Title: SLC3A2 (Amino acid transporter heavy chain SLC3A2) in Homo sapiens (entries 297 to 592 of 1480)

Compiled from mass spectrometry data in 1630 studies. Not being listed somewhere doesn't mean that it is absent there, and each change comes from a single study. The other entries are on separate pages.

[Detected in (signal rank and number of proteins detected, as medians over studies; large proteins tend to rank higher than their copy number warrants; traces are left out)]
* Jurkat cells — rank 430 of 5600 (19 studies, middle half 300 to 560)
* placental villi (Homo sapiens with Zika virus) — rank 330 of 3200 (1 study)
* ARPE-19 cells — rank 480 of 6600 (2 studies, 450 to 500)
* hippocampus — rank 380 of 4100 (4 studies, 320 to 610)
* SK-HEP-1 cells — rank 360 of 3600 (1 study)
* NCI-H2030 cells — rank 480 of 6500 (2 studies, 340 to 610)
* Flp-In T-REx 293 cells — rank 540 of 8300 (1 study)
* AGS cells — rank 430 of 5300 (3 studies, 280 to 520)
* cerebellum — rank 360 of 3700 (5 studies, 140 to 660)
* PeTa cells — rank 360 of 3700 (1 study)
* OPM-2 cells — rank 540 of 8100 (1 study)
* U1 cells (Homo sapiens with Human immunodeficiency virus 1) — rank 480 of 6400 (1 study)
* iPSC-derived macrophages — rank 400 of 4500 (4 studies, 290 to 610)
* olfactory bulb — rank 330 of 3000 (2 studies, 290 to 370)
* hCMEC/D3 cells — rank 450 of 5500 (2 studies, 400 to 490)
* GP2d cells — rank 480 of 6200 (1 study)
* RH36 cells — rank 400 of 4300 (1 study)
* MEG-01 cells — rank 520 of 7300 (2 studies, 490 to 560)
* circulating osteoprogenitor cells — rank 330 of 2900 (1 study)
* KM12 cells — rank 460 of 5500 (2 studies, 430 to 480)
* PL-21 cells — rank 470 of 5700 (1 study)
* head and neck squamous cell carcinoma tumor — rank 590 of 9200 (1 study)
* medulla oblongata — rank 330 of 2900 (1 study)
* skin organoid epidermis — rank 520 of 7100 (1 study)
* iPSC-derived neurons — rank 510 of 6800 (6 studies, 270 to 640)
* MDA-MB-231 cells — rank 400 of 4100 (40 studies, middle half 280 to 620)
* WaGa cells (Homo sapiens with Merkel cell polyomavirus) — rank 400 of 4200 (1 study)
* motor cortex — rank 340 of 3000 (1 study)
* BLM cells — rank 550 of 7700 (1 study)
* Huh7 cells (Homo sapiens with Dengue virus) — rank 270 of 1800 (1 study)
* HCC38 cells — rank 190 of 960 (1 study)
* colorectal cancer organoids — rank 430 of 4600 (4 studies, 240 to 590)
* trophectoderm stem cells — rank 350 of 3000 (1 study)
* HPB-ALL cells — rank 360 of 3200 (1 study)
* hESC-derived organoids — rank 540 of 7200 (1 study)
* ML-2 cells — rank 490 of 5800 (1 study)
* 293T cells (Homo sapiens with Severe acute respiratory syndrome coronavirus 2) — rank 560 of 7600 (1 study)
* brain parenchyma — rank 150 of 570 (1 study)
* low-grade serous ovarian carcinoma cell lines — rank 480 of 5500 (1 study)
* MCF7 and T47D cells — rank 550 of 7400 (1 study)
* pancreatic duct-like organoids — rank 470 of 5200 (2 studies, 210 to 720)
* OMM2.5 cells — rank 380 of 3400 (1 study)
* mesenchymal stem cells — rank 450 of 4800 (4 studies, 200 to 1200)
* Hep3B2.1-7 cells — rank 530 of 6600 (1 study)
* cardiac fibroblasts — rank 370 of 3200 (2 studies, 310 to 440)
* RD cells — rank 580 of 7700 (2 studies, 520 to 640)
* OCI-AML2 cells — rank 510 of 6100 (1 study)
* fibroblasts — rank 500 of 5700 (6 studies, 310 to 1500)
* BJ-5ta cells — rank 530 of 6400 (1 study)
* frontal cortex — rank 390 of 3500 (6 studies, 120 to 1500)
* spinal cord — rank 190 of 820 (1 study)
* H226 cells — rank 370 of 3100 (1 study)
* glioma stem cells — rank 560 of 7000 (3 studies, 240 to 870)
* MRC-5 cells — rank 400 of 3500 (3 studies, 380 to 1600)
* HT-1080 cells — rank 470 of 5000 (5 studies, 160 to 710)
* Huh-7 Lunet cells — rank 350 of 2700 (1 study)
* lung microvascular endothelial cells — rank 450 of 4600 (1 study)
* NT2 cells — rank 520 of 6100 (2 studies, 350 to 700)
* A431/CCKBR cells — rank 400 of 3500 (1 study)
* microglia — rank 570 of 7200 (1 study)
* macrophages — rank 410 of 3600 (2 studies, 310 to 500)
* lymphoblastoid cells — rank 410 of 3600 (2 studies, 330 to 480)
* NALM-6 cells — rank 610 of 8100 (1 study)
* Huh7 cells (Homo sapiens with Severe acute respiratory syndrome coronavirus 2) — rank 520 of 5900 (2 studies, 380 to 670)
* ovarian clear cell carcinoma cells — rank 540 of 6100 (1 study)
* CD8+ T cells — rank 350 of 2600 (3 studies, 61 to 1700)
* HEK293T cells — rank 470 of 4700 (50 studies, middle half 350 to 630)
* brain capillary — rank 140 of 390 (1 study)
* Huh1 cells — rank 530 of 5900 (2 studies, 480 to 580)
* U937 cells — rank 530 of 5800 (5 studies, 40 to 620)
* P12-ICHIKAWA cells — rank 400 of 3300 (1 study)
* SW1990 cells — rank 580 of 7000 (1 study)
* brainstem organoids — rank 380 of 3000 (1 study)
* THP-1 cells (Homo sapiens with Semliki Forest virus) — rank 490 of 4900 (1 study)
* KARPAS-45 cells — rank 400 of 3400 (1 study)
* OVCAR-8 cells — rank 540 of 6000 (3 studies, 280 to 1100)
* EOL-1 cells — rank 540 of 5900 (1 study)
* ACHN cells — rank 410 of 3400 (1 study)
* bronchial epithelial cells (Homo sapiens with Severe acute respiratory syndrome coronavirus 2) — rank 520 of 5400 (1 study)
* RPMI-8226 cells — rank 490 of 4900 (3 studies, 340 to 830)
* SK-N-BE(2)-C cells — rank 490 of 4700 (1 study)
* bronchial epithelial cells (Homo sapiens with Severe acute respiratory syndrome-related coronavirus) — rank 520 of 5400 (1 study)
* PEER cells — rank 420 of 3400 (1 study)
* bronchial epithelial cells — rank 430 of 3700 (3 studies, 360 to 640)
* LP-1 cells — rank 650 of 8100 (1 study)
* coronary artery smooth muscle cells — rank 430 of 3600 (2 studies, 380 to 480)
* proximal tubular epithelial cells — rank 570 of 6400 (1 study)
* brainstem — rank 460 of 4000 (1 study)
* HFF cells infected with parasites (Toxoplasma gondii with Homo sapiens) — rank 460 of 4000 (1 study)
* HPNE cells — rank 520 of 4900 (1 study)
* T-REx-293 cells — rank 620 of 7100 (2 studies, 360 to 880)
* NT2-D1 cells — rank 510 of 4800 (1 study)
* kidney — rank 390 of 2700 (10 studies, middle half 330 to 580)
* OCI-AML5 cells — rank 570 of 5900 (1 study)
* HD-MB03 cells — rank 490 of 4300 (2 studies, 410 to 570)
* CHP-212 cells — rank 330 of 1900 (1 study)
* MOLM-13 cells — rank 520 of 4800 (4 studies, 360 to 870)
* Huh7 cells (Homo sapiens with Poliovirus) — rank 320 of 1800 (1 study)
* MKN cells — rank 360 of 2200 (1 study)
* NUGC cells — rank 360 of 2200 (1 study)
* granulosa cells — rank 480 of 4000 (4 studies, 420 to 590)
* HFFF2 cells (Homo sapiens with Human betaherpesvirus 5) — rank 640 of 6800 (1 study)
* monocyte-derived macrophages — rank 480 of 3900 (10 studies, middle half 380 to 560)
* PLB-985 cells — rank 590 of 5900 (1 study)
* C3A cells — rank 460 of 3400 (1 study)
* adipose-derived stem cells — rank 430 of 3100 (1 study)
* amygdala — rank 320 of 1700 (1 study)
* OV81.2 cells — rank 660 of 7200 (1 study)
* iPSC-derived cardiomyocytes — rank 530 of 4600 (8 studies, middle half 310 to 850)
* HFFF-TERT fibroblasts (Homo sapiens with Vaccinia virus) — rank 650 of 6900 (2 studies, 580 to 720)
* olfactory neuroepithelial cells — rank 420 of 2900 (1 study)
* Huh7 xenograft tumor (Homo sapiens with Mus musculus) — rank 520 of 4400 (1 study)
* HFF-1 cells (Homo sapiens with Monkeypox virus) — rank 430 of 3000 (1 study)
* NB4 cells — rank 550 of 4900 (2 studies, 300 to 800)
* HEL cells — rank 580 of 5500 (1 study)
* K029A cells — rank 640 of 6600 (1 study)
* RKO cells — rank 590 of 5600 (8 studies, middle half 520 to 770)
* OE33 cells — rank 540 of 4600 (2 studies, 220 to 860)
* enteroids — rank 640 of 6300 (1 study)
* fibroblasts (Homo sapiens with Murine respirovirus) — rank 690 of 7300 (1 study)
* induced neurons — rank 620 of 5900 (5 studies, 140 to 2300)
* iPSC-derived microglia — rank 560 of 4800 (4 studies, 380 to 720)
* BT40 cells — rank 550 of 4600 (1 study)
* EBC-1 cells — rank 570 of 5000 (2 studies, 310 to 830)
* SNU-387 cells — rank 640 of 6300 (2 studies, 380 to 910)
* SIG-M5 cells — rank 620 of 5800 (1 study)
* jejunal enteroids — rank 660 of 6700 (1 study)
* right atrial appendage — rank 510 of 3900 (1 study)
* SK-N-BE(2) cells — rank 660 of 6600 (2 studies, 510 to 810)
* Mast97 cells — rank 760 of 8700 (1 study)
* AC16 cells (Homo sapiens with Severe acute respiratory syndrome coronavirus 2) — rank 550 of 4400 (1 study)
* HFF-1 cells — rank 570 of 4700 (4 studies, 320 to 940)
* HEK293T cells (Homo sapiens with Severe acute respiratory syndrome coronavirus 2) — rank 600 of 5200 (1 study)
* H1299 cells — rank 710 of 7300 (3 studies, 600 to 730)
* SGBS preadipocytes — rank 430 of 2600 (1 study)
* bone marrow stromal cells — rank 450 of 2800 (2 studies, 420 to 480)
* C1R cells — rank 400 of 2200 (1 study)
* K562 cells — rank 650 of 5900 (24 studies, middle half 520 to 830)
* alveolar type 2 epithelial cells — rank 430 of 2600 (1 study)
* high-grade glioma — rank 500 of 3500 (2 studies, 470 to 530)
* HFFF-TERT fibroblasts — rank 710 of 6900 (2 studies, 580 to 840)
* bone marrow reticulocytes — rank 360 of 1700 (1 study)
* B-ALL cells — rank 370 of 1800 (1 study)
* skin fibroblasts — rank 550 of 4100 (9 studies, middle half 440 to 760)
* HEK293A cells — rank 570 of 4400 (1 study)
* luminal progenitor cells — rank 660 of 5800 (1 study)
* T-ALL cells — rank 600 of 4800 (2 studies, 180 to 1000)
* dermal fibroblasts — rank 630 of 5300 (10 studies, middle half 490 to 1100)
* mesangial cells — rank 730 of 6800 (1 study)
* QBI-293 cells — rank 740 of 7000 (1 study)
* LNCaP cells — rank 620 of 5000 (8 studies, middle half 380 to 1000)
* HEK293 cells — rank 650 of 5400 (53 studies, middle half 420 to 880)
* AMO-1 cells — rank 560 of 3900 (2 studies, 180 to 940)
* PC-3 cells — rank 640 of 5200 (9 studies, middle half 210 to 820)
* pancreatic ductal adenocarcinoma cells — rank 340 of 1400 (1 study)
* activated CD4+ T cells — rank 520 of 3400 (1 study)
* PL45 cells — rank 440 of 2500 (1 study)
* bone marrow mesenchymal progenitor cells — rank 530 of 3500 (1 study)
* THP-1 cells — rank 600 of 4400 (20 studies, middle half 430 to 780)
* cerebellar cortex — rank 300 of 1100 (2 studies, 270 to 340)
* SNU-423 cells — rank 740 of 6600 (1 study)
* BT-474 cells — rank 690 of 5800 (4 studies, 470 to 3300)
* LUHMES cells — rank 620 of 4700 (2 studies, 340 to 900)
* Huh7 cells (Homo sapiens with Zika virus) — rank 390 of 1800 (1 study)
* 1BR3-hTERT cells — rank 780 of 7400 (1 study)
* OCI-Ly1 cells — rank 810 of 7900 (1 study)
* TEX cells — rank 750 of 6800 (1 study)
* iPSC-derived astrocytes — rank 750 of 6800 (4 studies, 180 to 1700)
* midbrain organoids — rank 600 of 4400 (2 studies, 270 to 940)
* organotypic epidermis — rank 750 of 6700 (1 study)
* 786-O cells — rank 370 of 1600 (3 studies, 140 to 460)
* endothelial cells — rank 610 of 4300 (1 study)
* A2780 cells — rank 730 of 6100 (4 studies, 270 to 960)
* bronchoalveolar lavage fluid — rank 530 of 3200 (2 studies, 500 to 560)
* OCI-AML3 cells — rank 670 of 5100 (2 studies, 640 to 690)
* tumor pericytes — rank 700 of 5600 (1 study)
* THP-1 macrophages (Homo sapiens with Vaccinia virus) — rank 800 of 7200 (1 study)
* HUVEC — rank 750 of 6300 (6 studies, 310 to 1600)
* oral squamous cell carcinoma — rank 640 of 4600 (1 study)
* KGN cells — rank 610 of 4100 (3 studies, 590 to 630)
* glioblastoma cells — rank 570 of 3600 (7 studies, 130 to 860)
* LNCaP-abl cells — rank 410 of 1900 (1 study)
* iPSC-derived cortical neurons — rank 710 of 5500 (2 studies, 310 to 1100)
* JJN-3 cells — rank 880 of 8400 (1 study)
* choroid plexus organoids — rank 780 of 6300 (1 study)
* BT-549 cells — rank 750 of 5900 (4 studies, 520 to 1000)
* cerebral organoids — rank 720 of 5400 (9 studies, middle half 220 to 1100)
* MAST109 cells — rank 920 of 8700 (1 study)
* jejunal enterocytes — rank 780 of 6200 (1 study)
* myotubes — rank 500 of 2500 (3 studies, 360 to 520)
* UM-UC-3 cells — rank 640 of 4100 (2 studies, 360 to 920)
* PC-3 and PC-3M cells — rank 510 of 2600 (1 study)
* monocytes — rank 540 of 3000 (3 studies, 460 to 1100)
* monocytes (Homo sapiens with Zika virus) — rank 540 of 2800 (1 study)
* WPMY-1 cells — rank 560 of 3100 (1 study)
* neural stem cells — rank 930 of 8400 (2 studies, 740 to 1100)
* GSC456 glioblastoma stem cells — rank 850 of 7000 (1 study)
* cultured adipocytes — rank 790 of 6000 (1 study)
* cytotrophoblast progenitor cells — rank 550 of 2900 (1 study)
* Capan-2 cells — rank 500 of 2400 (3 studies, 220 to 660)
* CHLA-266 cells — rank 540 of 2700 (1 study)
* KCNR cells — rank 960 of 8700 (1 study)
* SD-1 cells — rank 780 of 5700 (1 study)
* urine — rank 400 of 1500 (9 studies, middle half 350 to 590)
* 2102Ep cells — rank 580 of 3200 (1 study)
* LM2 cells — rank 880 of 7400 (1 study)
* D283 Med cells — rank 1000 of 9600 (1 study)
* NCI-H929 cells — rank 960 of 8500 (1 study)
* HPAF-II cells — rank 540 of 2700 (3 studies, 420 to 600)
* chorionic villi — rank 350 of 1100 (2 studies, 210 to 490)
* liver sinusoidal endothelial cells — rank 860 of 6800 (1 study)
* diffuse intrinsic pontine glioma cells — rank 530 of 2600 (1 study)
* Tig120 fibroblasts — rank 610 of 3500 (1 study)
* ALL-SIL cells — rank 600 of 3300 (1 study)
* SK-MEL-147 cells — rank 940 of 8000 (1 study)
* T2 cells — rank 730 of 4700 (1 study)
* jejunal mucosa — rank 850 of 6400 (1 study)
* dorsolateral prefrontal cortex — rank 570 of 2800 (1 study)
* Expi293F cells — rank 620 of 3400 (1 study)
* EA.hy926 cells — rank 950 of 7900 (2 studies, 490 to 1400)
* OSU-CLL cells — rank 310 of 840 (1 study)
* cerebellar white matter — rank 320 of 890 (1 study)
* meibomian gland carcinoma cells — rank 660 of 3800 (1 study)
* RPE1 cells — rank 600 of 3000 (5 studies, 260 to 770)
* MUTZ-3 cells — rank 710 of 4200 (1 study)
* bile duct — rank 750 of 4600 (1 study)
* induced regulatory T cells — rank 650 of 3500 (1 study)
* Burkitt lymphoma tumor — rank 780 of 4900 (1 study)
* white matter — rank 500 of 2000 (6 studies, 350 to 740)
* tubulointerstitium — rank 410 of 1300 (1 study)
* colon organoids — rank 660 of 3300 (3 studies, 360 to 740)
* IGROV1 cells — rank 820 of 5200 (1 study)
* testis — rank 710 of 3900 (2 studies, 650 to 780)
* MM6 cells — rank 880 of 5900 (1 study)
* MM.1S cells — rank 870 of 5600 (8 studies, middle half 630 to 1100)
* iPSC-derived podocytes — rank 680 of 3400 (1 study)
* colon cancer cells — rank 910 of 6100 (1 study)
* melanoma tumor — rank 610 of 2700 (1 study)
* VL-17A cells — rank 910 of 6100 (1 study)
* subplate — rank 340 of 830 (1 study)
* SUP-T1 cells — rank 600 of 2700 (2 studies, 580 to 620)
* neuroepithelial stem cells — rank 660 of 3200 (1 study)
* kidney tubular epithelial cells — rank 1100 of 9200 (1 study)
* THP-1 macrophages — rank 810 of 4800 (9 studies, middle half 680 to 840)
* HL-60 cells — rank 720 of 3800 (5 studies, 380 to 980)
* amniotic fluid cells — rank 490 of 1800 (3 studies, 440 to 980)
* dermal microvascular endothelial cells — rank 960 of 6700 (2 studies, 200 to 1700)
* mammary xenograft tumor (Homo sapiens with Mus musculus) — rank 1100 of 8100 (1 study)
* HFFF-TERT fibroblasts (Homo sapiens with Human betaherpesvirus 5) — rank 990 of 7000 (2 studies, 730 to 1300)
* SET-2 cells — rank 910 of 5900 (1 study)
* liver endothelial cells — rank 1100 of 8400 (1 study)
* cerebral arteries — rank 250 of 430 (1 study)
* Mono-Mac-6 cells — rank 920 of 6000 (1 study)
* neural progenitor cells — rank 910 of 5700 (5 studies, 650 to 2000)
* Ewing sarcoma xenograft tumors (Homo sapiens with Mus musculus) — rank 890 of 5600 (1 study)
* CD4+ T cells — rank 860 of 5200 (4 studies, 260 to 1600)
* medulloblastoma tumor — rank 1100 of 8300 (1 study)
* RT-112 cells — rank 610 of 2600 (2 studies, 160 to 1100)
* OVSAHO cells — rank 850 of 5000 (1 study)
* adipocytes — rank 750 of 3700 (2 studies, 600 to 890)
* patient-derived glioblastoma cells — rank 780 of 4100 (1 study)
* epiretinal membrane — rank 420 of 1200 (1 study)
* UT-7 cells — rank 950 of 5900 (1 study)
* aortic smooth muscle cells — rank 900 of 5300 (1 study)
* WI-38 cells — rank 630 of 2500 (1 study)
* sensorimotor cortex — rank 710 of 3200 (1 study)
* melanoma — rank 1100 of 7300 (3 studies, 570 to 1500)
* HEK293T cells (Homo sapiens with Human immunodeficiency virus 2) — rank 360 of 810 (1 study)
* H9 embryonic stem cells — rank 860 of 4600 (1 study)
* pheochromocytoma cells — rank 760 of 3600 (1 study)
* ovarian carcinoma — rank 840 of 4400 (1 study)
* HFFF2 cells — rank 1000 of 6700 (1 study)
* vertebral bone marrow — rank 350 of 760 (1 study)
* HPAC cells — rank 620 of 2400 (3 studies, 280 to 1100)
* AML cells — rank 980 of 5800 (4 studies, 340 to 1700)
* T cells — rank 800 of 3900 (6 studies, 110 to 1500)
* intestine — rank 600 of 2200 (1 study)
* monocyte-derived mature dendritic cells — rank 810 of 3900 (1 study)
* iPSC-derived cardioids — rank 880 of 4600 (1 study)
* pelvis — rank 960 of 5400 (1 study)
* DKFZ-BT66 cells — rank 990 of 5700 (1 study)
* AsPC-1 cells — rank 820 of 4000 (3 studies, 780 to 1100)
* brain endothelial cells — rank 1200 of 8500 (1 study)
* middle temporal gyrus — rank 740 of 3200 (1 study)
* bone marrow mesenchymal stem cells — rank 830 of 4000 (3 studies, 450 to 1000)
* ES-2 cells — rank 910 of 4800 (1 study)
* retina — rank 840 of 4100 (2 studies, 790 to 890)
* NBL-S cells — rank 820 of 3900 (1 study)
* Flp-In 293 cells — rank 1200 of 7700 (1 study)
* mature monocyte-derived dendritic cells — rank 810 of 3800 (1 study)
* BJ fibroblasts — rank 660 of 2500 (1 study)
* endometrial stromal cells — rank 470 of 1300 (1 study)
* acute myeloid leukemia cells — rank 870 of 4300 (1 study)
* medulloblastoma — rank 1200 of 7700 (2 studies, 1100 to 1300)
* monocyte-derived mature dendritic cells (Homo sapiens with Human alphaherpesvirus 1) — rank 830 of 3900 (1 study)
* SK-N-SH cells (Homo sapiens with West Nile virus) — rank 760 of 3200 (1 study)